# Taok3 (Serine/threonine-protein kinase TAO3) in Mus musculus

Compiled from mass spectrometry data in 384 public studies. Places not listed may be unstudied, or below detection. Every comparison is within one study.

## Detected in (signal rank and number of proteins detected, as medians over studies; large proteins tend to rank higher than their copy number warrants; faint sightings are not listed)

* cardiac endothelial cells; rank 410 of 2100 (1 study)
* mast cells; rank 820 of 6600 (1 study)
* peritoneal mast cells; rank 720 of 4700 (1 study)
* Th17 cells; rank 920 of 6000 (1 study)
* peritoneal exudate cells; rank 890 of 4700 (1 study)
* B cells; rank 1100 of 6800 (2 studies, 570 to 1600)
* alveolar type 2 cells; rank 860 of 3700 (1 study)
* Th2 cells; rank 1200 of 7200 (2 studies, 1000 to 1300)
* blood basophils; rank 860 of 3700 (1 study)
* spinal cord macrophages; rank 1300 of 8400 (1 study)
* blood progenitor cells; rank 1300 of 8300 (1 study)
* preosteoclasts; rank 1100 of 5600 (1 study)
* preMegE bone marrow progenitors; rank 1000 of 4200 (1 study)
* dorsal root ganglion macrophages; rank 680 of 1900 (1 study)
* femur; rank 1300 of 6200 (1 study)
* reticulocytes; rank 740 of 2000 (1 study)
* IMG microglial cells; rank 1500 of 7700 (2 studies, 1200 to 1700)
* bone marrow-derived macrophages; rank 1200 of 4300 (12 studies, middle half 780 to 1300)
* AML cells; rank 1300 of 5600 (1 study)
* pelvis; rank 1400 of 6100 (1 study)
* forearm bone; rank 1500 of 6400 (1 study)
* bone marrow inflammatory monocytes; rank 1500 of 6700 (1 study)
* MutuDC cells; rank 1500 of 6400 (1 study)
* lymph node T cells; rank 1600 of 7000 (1 study)
* blood myeloid cells; rank 1500 of 6000 (1 study)
* preCFU-E bone marrow progenitors; rank 1300 of 4400 (1 study)
* lung neutrophils; rank 1200 of 4000 (2 studies, 1100 to 1400)
* naive CD8+ T cells; rank 1400 of 4700 (2 studies, 1300 to 1400)
* activated B cells; rank 1800 of 7800 (2 studies, 550 to 3000)
* Hoxb8-derived macrophages; rank 1400 of 5100 (2 studies, 1300 to 1500)
* naive CD4+ T cells; rank 1300 of 4200 (2 studies, 1000 to 1600)
* hepatoma cells; rank 1900 of 8600 (1 study)
* peritoneal macrophages; rank 1700 of 6800 (1 study)
* activated CD4+ T cells; rank 1400 of 4600 (2 studies, 1400 to 1500)
* bone marrow monocytes; rank 1400 of 4100 (1 study)
* small intestine epithelium; rank 1500 of 4900 (1 study)
* bone marrow neutrophils; rank 1400 of 4000 (3 studies, 1100 to 1500)
* marginal zone B cells; rank 1600 of 4900 (1 study)
* lineage-negative bone marrow cells; rank 1400 of 4000 (1 study)
* splenic marginal zone B cells; rank 1600 of 4900 (1 study)
* Ba/F3 cells; rank 1700 of 5300 (2 studies, 1600 to 1700)
* macrophages; rank 1700 of 5500 (2 studies, 1600 to 1900)
* RAW264.7 cells; rank 1700 of 4900 (5 studies, 600 to 2000)
* induced regulatory T cells; rank 1500 of 3800 (1 study)
* leukemia stem cells; rank 1900 of 6100 (2 studies, 1700 to 2000)
* cultured microglia; rank 2000 of 7000 (1 study)
* synovial fluid cells; rank 1400 of 3100 (1 study)
* spleen; rank 2000 of 6600 (11 studies, middle half 1600 to 2300)
* hematopoietic progenitor cells; rank 2000 of 6600 (1 study)
* natural killer cells; rank 1700 of 4600 (2 studies, 1300 to 2200)
* pericytes; rank 1800 of 5000 (1 study)
* spleen B cells; rank 2000 of 5900 (2 studies, 1900 to 2100)
* liver sinusoidal endothelial cells; rank 2100 of 6500 (1 study)
* Paneth cells (Mus musculus with Salmonella enterica); rank 1700 of 4600 (1 study)
* calvaria; rank 1800 of 4600 (1 study)
* thymus; rank 2300 of 7800 (3 studies, 1800 to 2700)
* colon; rank 2300 of 7500 (5 studies, 2300 to 2700)
* Paneth cells; rank 1800 of 4600 (1 study)
* liver endothelial cells; rank 1700 of 4100 (1 study)
* cytotoxic T cells; rank 2200 of 6600 (5 studies, 1700 to 2700)
* bone marrow-derived macrophages (Mus musculus with Mycobacterium avium); rank 1200 of 2100 (1 study)
* CD4+ T cells; rank 2300 of 7100 (7 studies, 1500 to 2800)
* intestine; rank 2400 of 7600 (3 studies, 2100 to 3200)
* T cells; rank 2100 of 6100 (3 studies, 1600 to 2600)
* lung tumor; rank 2000 of 5500 (1 study)
* liver; rank 2000 of 5200 (72 studies, middle half 1500 to 2400)
* CD8+ T cells; rank 2200 of 6600 (13 studies, middle half 2000 to 2800)
* thoracic aorta; rank 2500 of 7900 (1 study)
* retina; rank 1900 of 4500 (9 studies, middle half 1200 to 2200)
* intestinal organoids; rank 2000 of 5300 (2 studies, 1600 to 2500)
* lung; rank 2100 of 5800 (17 studies, middle half 1600 to 2400)
* immortalized bone marrow-derived macrophages; rank 1900 of 4400 (5 studies, 1300 to 3000)
* γδT17 cells; rank 2200 of 6100 (1 study)
* colon epithelium (Mus musculus with Citrobacter rodentium); rank 2300 of 6300 (1 study)
* podocytes; rank 2500 of 7400 (1 study)
* NIH-3T3 cells; rank 2400 of 6800 (3 studies, 2200 to 4000)
* Hoxb8-derived neutrophils; rank 1800 of 3900 (1 study)
* colon epithelial cells; rank 2200 of 5800 (4 studies, 1100 to 3300)
* bone marrow; rank 2000 of 4400 (4 studies, 1700 to 2400)
* splenic red pulp macrophages; rank 2400 of 6400 (1 study)
* alveolar macrophages; rank 1900 of 4000 (1 study)
* ileum; rank 2300 of 6100 (1 study)
* bone marrow-derived dendritic cells; rank 1600 of 2900 (2 studies)
* bone marrow-derived dendritic cells (Mus musculus with Murine coronavirus); rank 1500 of 2600 (1 study)
* Hoxb8-FL cells; rank 1500 of 2600 (1 study)
* midbrain; rank 2200 of 5100 (1 study)
* lung adenocarcinoma cells; rank 2300 of 5500 (1 study)
* gonadal white adipocytes; rank 2700 of 7600 (1 study)
* osteoclasts; rank 1800 of 3400 (1 study)
* MIN6 cells; rank 1700 of 3000 (1 study)
* activated splenocytes; rank 2300 of 5000 (1 study)
* iKras PDAC cells; rank 2300 of 5100 (1 study)
* pancreatic cancer cells; rank 2800 of 7100 (1 study)
* distal colon; rank 2500 of 6000 (1 study)
* immortalized macrophages; rank 1900 of 3400 (2 studies, 700 to 3100)
* cortical neurons; rank 3100 of 8600 (1 study)
* Hoxb8 progenitor cells; rank 2300 of 4800 (1 study)
* testis; rank 3100 of 8400 (3 studies, 2200 to 5800)
* proximal colon; rank 2700 of 5900 (1 study)
* liver-recruited macrophages; rank 2400 of 4600 (1 study)
* epididymal white adipose tissue; rank 2700 of 6200 (3 studies, 2300 to 4000)
* gastric epithelial cells; rank 2300 of 4400 (1 study)
* N9 microglia; rank 2800 of 6300 (1 study)
* cecum; rank 2300 of 4200 (1 study)
* RAW264.7 cells (Mus musculus with Streptococcus suis); rank 1900 of 2800 (1 study)
* pancreatic epithelial cells; rank 2600 of 5400 (1 study)
* right ventricle; rank 2500 of 5100 (1 study)
* C2C12 cells; rank 3000 of 7200 (1 study)
* right atrium; rank 2700 of 5500 (2 studies, 2300 to 3100)
* intestinal epithelial cells; rank 3100 of 7300 (1 study)
* hepatocytes; rank 3000 of 6600 (3 studies, 2300 to 3100)
* J774A.1 cells; rank 2800 of 5900 (1 study)
* sublingual gland; rank 2300 of 3900 (1 study)
* fibroblasts; rank 3400 of 7900 (1 study)
* reprogrammed hepatocytes; rank 2300 of 3800 (1 study)
* lung fibroblasts; rank 3200 of 7100 (1 study)
* mammary xenograft tumor (Homo sapiens with Mus musculus); rank 3400 of 8100 (1 study)
* skin fibroblasts; rank 2800 of 5400 (1 study)
* nucleus pulposus; rank 2500 of 4300 (1 study)
* left atrium; rank 2800 of 5300 (2 studies, 2300 to 3300)
* neural retina; rank 3000 of 6200 (2 studies, 2600 to 3500)
* small intestine; rank 3000 of 6000 (2 studies, 2500 to 3500)
* intestinal crypts; rank 2500 of 4100 (1 study)
* submandibular gland; rank 2400 of 3900 (1 study)
* stomach; rank 3400 of 7700 (3 studies, 3200 to 3500)
* pancreatic islets; rank 3400 of 7200 (4 studies, 1400 to 5100)
* mesangial cells; rank 2400 of 3500 (1 study)
* bone marrow pro/pre-B cells; rank 2600 of 4200 (1 study)
* BMA3.1A7 cells; rank 3000 of 5500 (1 study)
* microglia; rank 3100 of 6100 (8 studies, middle half 2700 to 3600)
* visceral adipose tissue; rank 3200 of 6400 (2 studies, 2100 to 4400)
* pancreatic cancer organoids; rank 2900 of 5100 (1 study)
* kidney; rank 3400 of 6600 (11 studies, middle half 2900 to 3800)
* large intestine; rank 3500 of 7300 (1 study)
* T-cell blasts; rank 2700 of 4100 (1 study)
* BV-2 cells; rank 3300 of 6200 (3 studies, 3100 to 4000)
* kidney glomerulus; rank 3900 of 8800 (1 study)
* glomeruli; rank 4200 of 9700 (1 study)
* brain; rank 3600 of 7400 (11 studies, middle half 3400 to 3800)
* NSC-34 cells; rank 3400 of 6300 (1 study)
* cortical astrocytes; rank 3500 of 6500 (1 study)
* brown adipose tissue; rank 3500 of 6600 (2 studies, 2000 to 5000)
* heart; rank 3200 of 5400 (6 studies, 680 to 4100)
* striatum; rank 3500 of 6500 (5 studies, 2200 to 4300)
* MH22a cells; rank 3400 of 6300 (1 study)
* small cell lung cancer cells; rank 3300 of 5700 (1 study)
* diaphragm; rank 3500 of 6100 (1 study)
* heart left ventricle; rank 3200 of 5100 (2 studies, 3000 to 3500)
* hippocampus; rank 3700 of 6600 (7 studies, 3100 to 4200)
* pancreas; rank 4000 of 7400 (2 studies, 3600 to 4400)
* Hepa 1-6 cells; rank 4100 of 7800 (1 study)
* prefrontal cortex; rank 3700 of 6300 (2 studies, 3400 to 4000)
* sciatic nerve; rank 3900 of 7000 (3 studies, 2200 to 4000)
* tenocytes; rank 3700 of 6200 (1 study)
* primary neurons; rank 4500 of 9200 (1 study)
* calvarial osteoblasts; rank 3300 of 4800 (1 study)
* E0771 cells; rank 3700 of 6000 (1 study)
* subcutaneous adipose tissue; rank 3800 of 6200 (2 studies, 2500 to 5000)
* subcutaneous white adipose tissue; rank 3800 of 6100 (3 studies, 3700 to 3800)
* gonadal adipose tissue; rank 3900 of 6400 (1 study)
* glomerulus; rank 4200 of 7200 (2 studies)
* cerebellum; rank 4000 of 6600 (3 studies, 3300 to 4300)
* embryonic fibroblasts; rank 4200 of 6900 (12 studies, middle half 3200 to 4500)
* adipose tissue; rank 4100 of 6500 (1 study)
* embryonic stem cells; rank 3900 of 5700 (1 study)
* kidney tubules; rank 3800 of 5600 (1 study)
* cardiomyocytes; rank 3800 of 5500 (1 study)
* B16 cells; rank 3900 of 5600 (1 study)
* cerebral cortex; rank 4400 of 7000 (3 studies, 3300 to 4600)
* ML-1 cells; rank 4500 of 7100 (1 study)
* Neuro-2a cells; rank 4600 of 7200 (2 studies, 4400 to 4700)
* hypothalamus; rank 4400 of 6700 (2 studies, 4200 to 4600)
* thalamus; rank 5100 of 8800 (1 study)
* ovary; rank 4900 of 7900 (1 study)
* forebrain; rank 4900 of 7600 (1 study)
* spermatogonia; rank 4800 of 7300 (1 study)
* dorsal root ganglion; rank 5500 of 8800 (2 studies, 4500 to 6500)

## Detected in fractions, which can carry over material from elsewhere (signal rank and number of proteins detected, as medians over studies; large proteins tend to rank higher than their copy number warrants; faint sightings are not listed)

* blood plasma, extracellular vesicles; rank 120 of 1500 (1 study)
* splenic dendritic cells, plasma membrane; rank 130 of 1400 (1 study)
* striatum synaptosomes, synaptosomes; rank 210 of 2500 (1 study)
* T-cell blasts, T-cell immunological synaptosomes; rank 330 of 3300 (1 study)
* T-cell blasts, exosomes; rank 430 of 3100 (1 study)
* brain, extracellular vesicles; rank 560 of 3700 (1 study)
* MH-S cells, extracellular vesicles; rank 670 of 4300 (1 study)
* liver, post-nuclear supernatant; rank 650 of 3800 (1 study)
* lung, extracellular vesicles; rank 640 of 3600 (1 study)
* liver, extracellular matrix; rank 620 of 2800 (1 study)
* intestinal organoids, mitochondria; rank 610 of 2700 (1 study)
* tail tendon, soluble fraction; rank 680 of 2600 (1 study)
* retina photoreceptor segments, photoreceptor segments; rank 770 of 3000 (1 study)
* bone marrow neutrophils, neutrophil extracellular traps; rank 1300 of 4600 (1 study)
* liver, nuclear extract; rank 1600 of 6500 (1 study)
* brain endothelial cells, extracellular vesicles; rank 1400 of 4900 (1 study)
* bone marrow, cytoplasm; rank 1800 of 7300 (1 study)
* lung, nuclear extract; rank 1900 of 7400 (1 study)

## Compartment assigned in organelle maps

* plasma membrane; E14TG2a cells

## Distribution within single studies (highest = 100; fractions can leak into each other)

* liver 100, kidney 35, brain 31
* cultured microglia 100, microglia 34, BV-2 cells 33
* liver 100, kidney 44, brain 38
* lung 100, bone marrow 97, small intestine 80, spleen 75, down to heart 26
* fractions of 4T1 cells: small extracellular vesicles 100, large extracellular vesicles 79, blebbisomes 70, motile vesicles 48, down to 2800 g pellet 26

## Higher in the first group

* rapamycin vs no rapamycin, both with anti-IgM + anti-CD40 + IL-4 [primary B cells from mouse lymph nodes, activated in culture]: 1.7-fold (n=3)
* quizartinib (24 h) vs untreated [mouse Ba/F3 cells expressing FLT3-ITD with the insertion in the juxtamembrane domain]: 1.5-fold (n=4)
* day 3 vs day 0 of reprogramming, wild-type [mouse embryonic fibroblasts and early iPSC colonies during reprogramming with Yamanaka factors]: 3.4-fold (n=3)
* day 3 vs day 0 of reprogramming, CYLD-deficient [mouse embryonic fibroblasts and early iPSC colonies during reprogramming with Yamanaka factors]: 3.3-fold (n=3)
* LB100 vs control shRNA without drug, both after 3 h telomere uncapping at 37 °C [TRF2ts Trf2-/-;p53-/- mouse embryonic fibroblasts]: 1.5-fold (n=3)
* Lonp1 siRNA knockdown vs non-targeting siRNA, both in Clpp knockout cells [immortalized mouse embryonic fibroblasts]: quantified only in CLPP KO + LONP1 KD (n=3)
* 8 weeks high-fat diet vs 8 weeks regular chow [epididymal visceral white adipose tissue of mice]: quantified only in HFD 8 wk (n=5)
* 4 weeks high-fat diet then 4 weeks chow vs 8 weeks regular chow [epididymal visceral white adipose tissue of mice]: quantified only in HFD then chow (n=5)
* Ctu1 knockout vs control, both with 50 nM rapamycin [mouse EPP2 pancreatic cancer cells with doxycycline-induced Cas9]: 1.6-fold (n=5)
* 50 nM rapamycin (40 h) vs DMSO in Ctu1 knockout cells [mouse EPP2 pancreatic cancer cells with doxycycline-induced Cas9]: 1.7-fold (n=5)
* 50 nM rapamycin (40 h) vs DMSO in Elp3 knockout cells [mouse EPP2 pancreatic cancer cells with doxycycline-induced Cas9]: 1.7-fold (n=5)
* day 4 neutrophils vs day 0 progenitors, control cells [neutrophils differentiated from mouse Hoxb8 cells for 4 days vs mouse Hoxb8 cell-derived progenitors, before differentiation]: 1.5-fold (n=3)
* Apc/Smad4 intestinal cancer cachexia vs wild-type littermates, males [liver of C57BL/6N-background mice]: 1.7-fold (n=2)
* Neisseria OMVs (50 µg/mL, 24 h) vs PBS [mouse macrophages in culture]: 1.5-fold (n=3)
* lean-mouse adipocyte EVs (SEC) vs vehicle [SILAC heavy-labelled mouse MIN6 insulinoma cells]: 2-fold (n=4)
* lean-mouse adipocyte EVs (ultracentrifugation) vs vehicle [SILAC heavy-labelled mouse MIN6 insulinoma cells]: 2-fold (n=4)
* zygotene vs leptotene spermatocytes [sorted male germ cells from mouse testis]: 9.9-fold (n=3)
* smooth muscle-specific LRP1 knockout vs wild type [superior mesenteric artery of 14-week-old mice]: quantified only in LRP1 knockout (n=4)
* Mov10l1 conditional knockout vs littermate control [testes of adult mice]: 4.2-fold (n=5)

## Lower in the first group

* LPS + IL-4 stimulation vs naive [primary B cells from mouse lymph nodes, activated in culture]: 1.6-fold (n=3)
* anti-IgM + anti-CD40 (40 h) vs naive [B cells purified from lymph nodes of adult C57BL/6 mice]: 1.8-fold (n=3)
* anti-IgM + anti-CD40 + IL-4 (40 h) vs naive [B cells purified from lymph nodes of adult C57BL/6 mice]: 2-fold (n=3)
* anti-IgM + IL-4 (40 h) vs naive [B cells purified from lymph nodes of adult C57BL/6 mice]: 1.6-fold (n=3)
* wild-type C. rodentium-attached cells (6 dpi) vs uninfected [EpCAM+ colonic epithelial cells sorted from distal colon of C57BL/6 mice]: 1.3-fold (n=3)
* CRM12 C. rodentium-attached cells (6 dpi) vs uninfected [EpCAM+ colonic epithelial cells sorted from distal colon of C57BL/6 mice]: 1.4-fold (n=3)
* CYLD-deficient vs wild-type, day 3 of reprogramming [mouse embryonic fibroblasts and early iPSC colonies during reprogramming with Yamanaka factors]: 1.7-fold (n=3)
* CYLD-deficient vs wild-type, day 4 of reprogramming [mouse embryonic fibroblasts and early iPSC colonies during reprogramming with Yamanaka factors]: 2.1-fold (n=3)
* LPS (24 h) vs untreated, in MARCKS knockout cells [immortalized mouse macrophages with CRISPR MARCKS knockout]: 2.1-fold (n=3)
* high-fat diet-induced obesity vs chow-fed control [inguinal white adipose tissue of adult male C57BL/6J mice]: 1.6-fold (n=5)
* DEN-induced tumor vs saline-treated liver [mitochondria isolated from liver of adult C3H/HeJ mice]: 1.8-fold (n=8)
* DEN-induced tumor vs nontumor tissue of DEN-treated mice [mitochondria isolated from liver of adult C3H/HeJ mice]: 1.6-fold (n=9)
* 4 weeks vs 1 week of age [liver of C57BL/6J mice]: 1.6-fold (n=10)
* hepatocyte-specific Atg7 knockout vs control [cytoplasmic fraction of livers from 3-month-old C57BL/6 mice]: 2.5-fold

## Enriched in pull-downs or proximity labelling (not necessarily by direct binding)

* GST-Zfp697 pull-down vs GST alone [GST pull-downs from nuclear extracts of livers of adult male C57BL/6N mice]: 3.8-fold (n=3)
* BIN1 isoform 1-TurboID vs cytosolic TurboID proximity labeling [streptavidin pull-downs of TurboID-biotinylated proteins from mouse N2a neuroblastoma cells stably expressing TurboID, labelled with 50 µM biotin for 30 min]: 2.3-fold (n=3)
* Anxa1-Cre APEX2 pull-down vs Cre-negative control, Lrrk2 G2019S vehicle [streptavidin pull-downs of APEX2-biotinylated proteins from the striatum of adult mice with Anxa1-Cre-targeted dopamine axons]: quantified only in G2019S vehicle (n=3)

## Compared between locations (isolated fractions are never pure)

* MoVes vs small EVs [extracellular vesicles from mouse 4T1 breast cancer cells]: 1.9-fold lower (n=3)
* MoVes vs large EVs [extracellular vesicles from mouse 4T1 breast cancer cells]: 1.9-fold lower (n=3)
* GFP-positive interneurons vs GFP-negative cells, both sham [Mus musculus]: 3.1-fold higher (n=6)
* kidney vs liver, ZT4 [Mus musculus nuclear extract]: 4.5-fold lower (n=3)
* kidney vs liver, ZT7 [Mus musculus nuclear extract]: 3.7-fold lower (n=3)
* kidney vs liver, ZT10 [Mus musculus nuclear extract]: 3.3-fold lower (n=3)
* liver vs brain [Mus musculus]: 3.3-fold higher (n=2)
* liver vs brain [Mus musculus]: 2.6-fold higher (n=2)
* outer nuclear layer vs photoreceptor segments, in control mice [Mus musculus]: 1.5-fold lower (n=6)
* TIS vs parental cell lysate [Mus musculus T-cell blasts]: 59-fold higher (n=3)
* exosomes vs parental cell lysate [Mus musculus T-cell blasts]: 64-fold higher (n=3)
* TIS vs parental cell lysate [Mus musculus T-cell blasts]: 51-fold higher (n=3)
* exosomes vs parental cell lysate [Mus musculus T-cell blasts]: 19-fold higher (n=3)

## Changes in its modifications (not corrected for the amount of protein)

* S324 phosphorylation (Q8BYC6): ruxolitinib and EPO vs EPO alone, wild-type JAK2 [mouse Ba/F3 pro-B cells expressing JAK2]: 2.1-fold higher (n=4)
* S324 phosphorylation (Q8BYC6): long-acting glucagon analogue vs vehicle, chow diet [liver of mice]: 1.8-fold higher (n=4)
* S343 phosphorylation (Q8BYC6): JAK2 V617F vs wild-type JAK2, both untreated [mouse Ba/F3 pro-B cells expressing JAK2]: 3.6-fold higher (n=4)
* S346 and/or S349 phosphorylation (Q8BYC6): EPO vs untreated, wild-type JAK2 [mouse Ba/F3 pro-B cells expressing JAK2]: 7.8-fold lower (n=4)
* S359 phosphorylation (Q8BYC6): JAK2 V617F vs wild-type JAK2, both untreated [mouse Ba/F3 pro-B cells expressing JAK2]: 1.7-fold higher (n=4)
* S442 phosphorylation (Q8BYC6): JAK2 V617F vs wild-type JAK2, both untreated [mouse Ba/F3 pro-B cells expressing JAK2]: 1.7-fold higher (n=4)
* S442 phosphorylation (Q8BYC6): EPO vs untreated, wild-type JAK2 [mouse Ba/F3 pro-B cells expressing JAK2]: 2-fold higher (n=4)
* S442 phosphorylation (Q8BYC6): ruxolitinib and EPO vs EPO alone, wild-type JAK2 [mouse Ba/F3 pro-B cells expressing JAK2]: 1.5-fold lower (n=4)
* Y256 phosphotyrosine (Q8BYC6): Fgfr2 lacking exon 18 vs full-length Fgfr2 [mouse NMuMG mammary epithelial cells stably expressing the indicated construct]: 2.8-fold higher (n=3)